PTPRE, Protein tyrosine phosphatase receptor type E, Sus scrofa [A0A5G2R524]

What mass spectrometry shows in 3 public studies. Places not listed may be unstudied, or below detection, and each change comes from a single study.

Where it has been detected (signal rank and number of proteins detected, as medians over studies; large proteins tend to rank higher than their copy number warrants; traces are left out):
* lung; no. 3800 of 6100 (1 study)
* caudate nucleus; no. 3500 of 5100 (1 study)
* pancreatic ductal organoids; no. 4400 of 8300 (1 study)